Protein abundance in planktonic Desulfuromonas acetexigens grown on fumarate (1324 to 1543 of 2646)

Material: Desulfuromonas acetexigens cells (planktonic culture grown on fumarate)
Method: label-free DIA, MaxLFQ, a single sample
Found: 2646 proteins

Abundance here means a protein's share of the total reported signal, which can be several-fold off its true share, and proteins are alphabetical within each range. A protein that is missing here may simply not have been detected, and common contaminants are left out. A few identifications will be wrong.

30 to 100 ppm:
Shikimate dehydrogenase (NADP(+)) (aroE); Shikimate kinase (aroK); ATP synthase subunit b (atpF); ATP-dependent dethiobiotin synthetase BioD (bioD); Type I-C CRISPR-associated protein Cas8c/Csd1 (cas8c); Probable chemoreceptor glutamine deamidase CheD (cheD); Type III pantothenate kinase (coaX); uroporphyrinogen-III C-methyltransferase (cobA); Corrinoid adenosyltransferase (cobO); Diadenylate cyclase (dacA); Diaminopimelate epimerase (dapF); DNA polymerase III subunit alpha (dnaE); Deoxyuridine 5'-triphosphate nucleotidohydrolase (dut); Efflux RND transporter permease subunit (FL622_00050); UDP-2,3-diacylglucosamine diphosphatase (FL622_00095); EAL domain-containing protein (FL622_00240); Response regulator (FL622_00350); Thioredoxin domain-containing protein (FL622_00400); S8 family serine peptidase (FL622_00410); histidine kinase (FL622_00425); Redoxin domain-containing protein (FL622_00475); Bro-N domain-containing protein (FL622_00520); Phosphate/phosphite/phosphonate ABC transporter substrate-binding protein (FL622_00550); UPF0313 protein FL622_00590 (FL622_00590); Potassium transporter (FL622_00655); Thioesterase (FL622_00715); Pseudouridine synthase (FL622_00725).
DUF808 domain-containing protein (FL622_00840); Uncharacterized protein (FL622_00870); ABC transporter permease (FL622_00905); FAD-dependent oxidoreductase (FL622_01020); Site-2 protease family protein (FL622_01060); NolW-like domain-containing protein (FL622_01320); Long-chain fatty acid--CoA ligase (FL622_01385); OmpA family protein (FL622_01565); Cupin domain-containing protein (FL622_01585); Alpha/beta hydrolase (FL622_01615); ABC transporter substrate-binding protein (FL622_01695); YchF/TatD family DNA exonuclease (FL622_01765); Efflux RND transporter periplasmic adaptor subunit (FL622_01805); AAA family ATPase (FL622_01830); histidine kinase (FL622_01970); Uncharacterized protein (FL622_01980); Phosphatidate cytidylyltransferase (FL622_02135); Diguanylate cyclase (FL622_02335); PH domain-containing protein (FL622_02345); FRG domain-containing protein (FL622_02390); Helix-turn-helix transcriptional regulator (FL622_02790); HDOD domain-containing protein (FL622_02995); FliI/YscN family ATPase (FL622_03060); DUF2802 domain-containing protein (FL622_03165); Cell shape-determining protein MreB (FL622_03285); ABC-F family ATP-binding cassette domain-containing protein (FL622_03320); Uncharacterized protein (FL622_03445).
HDOD domain-containing protein (FL622_03545); Bifunctional homocysteine S-methyltransferase/methylenetetrahydrofolate reductase (FL622_03605); GatB/YqeY domain-containing protein (FL622_03800); Helix-turn-helix domain-containing protein (FL622_03980); AAA family ATPase (FL622_04005); Trk system potassium uptake protein (FL622_04020); Hydroxymethylpyrimidine ABC transporter substrate-binding protein (FL622_04095); histidine kinase (FL622_04130); Cytochrome C (FL622_04155); Carboxypeptidase regulatory-like domain-containing protein (FL622_04190); Septum formation initiator family protein (FL622_04260); CAAX prenyl protease-related protein (FL622_04370); ABC transporter ATP-binding protein (FL622_04400); Sigma-54-dependent Fis family transcriptional regulator (FL622_04445); Glycosyltransferase family 4 protein (FL622_04575); ATP-grasp domain-containing protein (FL622_04590); ATP-dependent DNA helicase (FL622_04680); PpiC domain-containing protein (FL622_04895); DUF2062 domain-containing protein (FL622_04905); Sigma-54-dependent Fis family transcriptional regulator (FL622_04975); ATP-binding protein (FL622_05055); Tetrapyrrole methylase domain-containing protein (FL622_05515); DUF3108 domain-containing protein (FL622_05830); Polysaccharide biosynthesis protein (FL622_05850); Glycosyltransferase family 2 protein (FL622_05890); Decaprenyl-phosphate phosphoribosyltransferase (FL622_05915); Four helix bundle protein (FL622_05985).
Toluene tolerance protein (FL622_06030); histidine kinase (FL622_06265); histidine kinase (FL622_06335); DUF1015 domain-containing protein (FL622_06370); Prepilin-type N-terminal cleavage/methylation domain-containing protein (FL622_06405); Diguanylate cyclase (FL622_07010); RelA/SpoT domain-containing protein (FL622_07015); TonB-dependent receptor (FL622_07065); Methyltransferase domain-containing protein (FL622_07225); Acylneuraminate cytidylyltransferase (FL622_07235); FkbM family methyltransferase (FL622_07250); Rrf2 family transcriptional regulator (FL622_07390); DUF4126 domain-containing protein (FL622_07395); EAL domain-containing protein (FL622_07480); Prepilin-type N-terminal cleavage/methylation domain-containing protein (FL622_07700); SH3 domain-containing protein (FL622_07755); histidine kinase (FL622_07760); DNA-directed DNA polymerase (FL622_07770); Pyridoxal phosphate homeostasis protein (FL622_07850); Type II toxin-antitoxin system VapC family toxin (FL622_08045); Helix-turn-helix domain-containing protein (FL622_08055); OmpA family protein (FL622_08075); ABC transporter ATP-binding protein (FL622_08085); Insulinase family protein (FL622_08405); Oxidoreductase (FL622_08425); ABC transporter permease subunit (FL622_08525); Beta-ketoacyl-[acyl-carrier-protein] synthase family protein (FL622_08550).
GNAT family N-acetyltransferase (FL622_08660); Beta-ketoacyl-[acyl-carrier-protein] synthase family protein (FL622_08770); Aromatic amino acid lyase (FL622_08790); Outer membrane lipoprotein carrier protein LolA (FL622_08800); (4Fe-4S)-binding protein (FL622_08855); Type II toxin-antitoxin system RelE/ParE family toxin (FL622_08920); DUF2393 domain-containing protein (FL622_09230); Uncharacterized protein (FL622_09275); Sigma-54-dependent Fis family transcriptional regulator (FL622_09375); Uncharacterized protein (FL622_09405); Sigma-54-dependent Fis family transcriptional regulator (FL622_09640); ABC transporter ATP-binding protein (FL622_09725); HEAT repeat domain-containing protein (FL622_09795); DUF4080 domain-containing protein (FL622_09810); ABC transporter ATP-binding protein (FL622_09825); Glycerophosphodiester phosphodiesterase (FL622_10025); Diguanylate cyclase (FL622_10060); Cytochrome C (FL622_10200); DivIVA domain-containing protein (FL622_10210); Spermidine synthase (FL622_10280); Carboxypeptidase regulatory-like domain-containing protein (FL622_10305); histidine kinase (FL622_10360); Uncharacterized protein (FL622_10405); Cytochrome C (FL622_10415); Cytochrome C (FL622_10420); Cation:proton antiporter (FL622_10500); Diguanylate cyclase (FL622_10840).
Response regulator (FL622_10935); ABC transporter permease (FL622_11135); Dinitrogenase iron-molybdenum cofactor biosynthesis protein (FL622_11270); Cation acetate symporter (FL622_11350); PQQ-binding-like beta-propeller repeat protein (FL622_11410); EAL domain-containing protein (FL622_11465); NAD-dependent epimerase/dehydratase family protein (FL622_11750); Chromosomal replication initiator protein DnaA (FL622_11790); Type II secretion system protein H (FL622_11810); DUF5666 domain-containing protein (FL622_11835); Tetratricopeptide repeat protein (FL622_11860); Methyltransferase (FL622_11940); Class I SAM-dependent methyltransferase (FL622_11995); Deoxyguanosinetriphosphate triphosphohydrolase-like protein (FL622_12230); Restriction endonuclease (FL622_12300); DUF4136 domain-containing protein (FL622_12470); DUF4445 domain-containing protein (FL622_12855); Cytochrome C (FL622_12880); Cytochrome c biogenesis protein ResB (FL622_12985); Divergent polysaccharide deacetylase family protein (FL622_13040); Type II secretion system F family protein (FL622_13105); Response regulator (FL622_13210); TonB-dependent receptor plug domain-containing protein (FL622_13310); Serine/threonine-protein phosphatase (FL622_13330); Molybdopterin molybdenumtransferase (FL622_13590); Aldehyde ferredoxin oxidoreductase family protein (FL622_13675); DUF6933 domain-containing protein (FL622_13745).
Carbonic anhydrase (FL622_13820); Translation initiation factor Sui1 (FL622_14080); DUF4388 domain-containing protein (FL622_14550); FtsX-like permease family protein (FL622_15085); histidine kinase (FL622_15180); Aldehyde dehydrogenase (NADP(+)) (FL622_15355); Aldehyde:ferredoxin oxidoreductase (FL622_15360); Fibronectin type-III domain-containing protein (FL622_15465); Restriction endonuclease subunit R (FL622_15605); Cation acetate symporter (FL622_15710); Isochorismatase family protein (FL622_15740); HEAT repeat domain-containing protein (FL622_15755); pH regulation protein F (FL622_16160); DUF1819 family protein (FL622_16460); histidine kinase (FL622_16750); Type II toxin-antitoxin system HipA family toxin (FL622_16820); Mutator family transposase (FL622_17230); Flagellar P-ring protein (flgI); Phosphoheptose isomerase (gmhA); Imidazoleglycerol-phosphate dehydratase (hisB); DNA polymerase III subunit delta (holA); Heat-inducible transcription repressor HrcA (hrcA); 2-C-methyl-D-erythritol 4-phosphate cytidylyltransferase (ispD); Nickel-dependent lactate racemase (larA); Nickel pincer cofactor biosynthesis protein LarB (larB); ATP-dependent sacrificial sulfur transferase LarE (larE); DNA ligase (ligA).
Apolipoprotein N-acyltransferase (lnt); tRNA-2-methylthio-N(6)-dimethylallyladenosine synthase (miaB); tRNA 2-selenouridine(34) synthase MnmH (mnmH); Chorismate dehydratase (mqnA); Cyclic dehypoxanthine futalosine synthase (mqnC); Glutamate racemase (murI); Formamidopyrimidine-DNA glycosylase (mutM); Transcriptional repressor NrdR (nrdR); Carboxynorspermidine/carboxyspermidine decarboxylase (nspC); Transcription antitermination protein NusB (nusB); Purine nucleoside phosphorylase (pgeF); Polyphosphate kinase (ppk1); Pyrimidine/purine nucleoside phosphorylase (ppnP); Phosphoenolpyruvate synthase (ppsA); Primosomal protein N' (priA); Ribosomal protein L11 methyltransferase (prmA); UDP-4-amino-4, 6-dideoxy-N-acetyl-beta-L-altrosamine transaminase (pseC); Epoxyqueuosine reductase QueH (queH); DNA repair protein RecN (recN); Riboflavin biosynthesis protein RibD (ribD); RNA polymerase sigma factor (rpoH); Holliday junction branch migration complex subunit RuvB (ruvB); Crossover junction endodeoxyribonuclease RuvC (ruvC); Chromosome partition protein Smc (smc); Queuine tRNA-ribosyltransferase (tgt); Thymidylate kinase (tmk); Triosephosphate isomerase (tpiA).
Methylenetetrahydrofolate--tRNA-(uracil-5-)-methyltransferase TrmFO (trmFO); tRNA (cytidine/uridine-2'-O-)-methyltransferase TrmJ (trmJ); tRNA pseudouridine synthase D (truD); Exodeoxyribonuclease 7 large subunit (xseA).